== DPP3 Dipeptidyl peptidase 3 in Cavia porcellus ==

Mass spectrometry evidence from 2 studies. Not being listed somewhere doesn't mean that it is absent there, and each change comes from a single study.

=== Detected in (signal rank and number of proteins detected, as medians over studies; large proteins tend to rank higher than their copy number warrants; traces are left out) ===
- retina [no. 470 of 6600 (1 study)]
- choroid [no. 570 of 6700 (1 study)]
- sclera [no. 620 of 6100 (1 study)]
- cochlea [no. 560 of 1300 (1 study)]